# GAD2 – Glutamate decarboxylase 2, Homo sapiens

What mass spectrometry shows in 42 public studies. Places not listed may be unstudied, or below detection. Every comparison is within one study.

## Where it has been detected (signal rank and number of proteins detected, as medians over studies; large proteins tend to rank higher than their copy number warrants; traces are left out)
  entorhinal cortex; no. 610 of 4800 (1 study)
  perirhinal cortex; no. 690 of 4900 (1 study)
  CA1 region of hippocampus; no. 720 of 5300 (1 study)
  white matter; no. 860 of 6900 (1 study)
  substantia nigra; no. 650 of 3200 (4 studies, 290 to 900)
  prefrontal cortex; no. 890 of 5000 (2 studies, 850 to 930)
  hippocampus; no. 820 of 4200 (3 studies, 820 to 2100)
  frontal cortex; no. 1100 of 4100 (3 studies, 980 to 1600)
  cerebral cortex; no. 1300 of 5500 (5 studies, 740 to 2200)
  dorsolateral prefrontal cortex; no. 970 of 2800 (1 study)
  premotor cortex; no. 1200 of 3700 (1 study)
  middle temporal gyrus; no. 1300 of 3200 (1 study)
  motor cortex; no. 1200 of 3000 (1 study)
  pancreatic islets; no. 1600 of 5200 (2 studies, 1200 to 2100)
  sensorimotor cortex; no. 1300 of 3200 (1 study)
  temporal cortex; no. 1600 of 4800 (2 studies, 1500 to 1700)
  olfactory bulb; no. 1300 of 3000 (2 studies, 810 to 1800)
  amygdala; no. 980 of 1700 (1 study)
  cerebellum; no. 1500 of 3700 (5 studies, 960 to 2500)
  brain; no. 2000 of 4900 (4 studies, 1300 to 2900)
  high-grade glioma; no. 2200 of 4600 (1 study)
  occipital cortex; no. 2100 of 3800 (1 study)
  brainstem; no. 2400 of 4000 (1 study)
  temporal lobe; no. 2300 of 3800 (1 study)
  pancreatic neuroendocrine neoplasm; no. 3200 of 7000 (1 study)
  dentate gyrus; no. 2700 of 4900 (1 study)
  iPSC-derived cortical neurons; no. 2700 of 4600 (1 study)
  parietal cortex; no. 2500 of 3700 (1 study)
  COR-L24 cells; no. 4800 of 8500 (1 study)
  hippocampal graft (Homo sapiens with Mus musculus); no. 4900 of 7600 (1 study)

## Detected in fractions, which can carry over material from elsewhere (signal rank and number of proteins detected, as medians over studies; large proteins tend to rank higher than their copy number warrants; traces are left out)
  angular gyrus, Sarkosyl-soluble fraction; no. 550 of 4000 (1 study)
  cerebral cortex, synaptoneurosomes; no. 1100 of 5400 (1 study)
  angular gyrus, sarkosyl-insoluble fraction; no. 1800 of 7500 (1 study)

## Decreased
  cerebral amyloid angiopathy vs non-demented controls (Braak 0-3), in frontal cortex tissue homogenates from human donors: 2-fold (n=5)
  iPSC 201B7 vs parental dermal fibroblasts, in human induced pluripotent stem cells 201B7 vs human dermal fibroblasts HDF1388 in culture: quantified only in Fibroblasts (n=3)

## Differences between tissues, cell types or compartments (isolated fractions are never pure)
  density fraction 4 (endo-lysosomal-enriched EVs) vs fraction 1 (plasma membrane-enriched EVs), in extracellular vesicles isolated by density gradient from postmortem brain tissue of individuals with Alzheimer's disease: 3.7-fold higher (n=8)
  density fraction 8 vs fraction 1, in extracellular vesicles isolated by density gradient from postmortem brain tissue of individuals with Alzheimer's disease: 3.2-fold higher (n=5)
  isolated cerebral vessels vs bulk cortical tissue, in cortical brain tissue of healthy adult humans: 4.5-fold lower (n=4)
  islets vs exocrine tissue, non-pregnant, in Homo sapiens: 4.4-fold higher (n=6)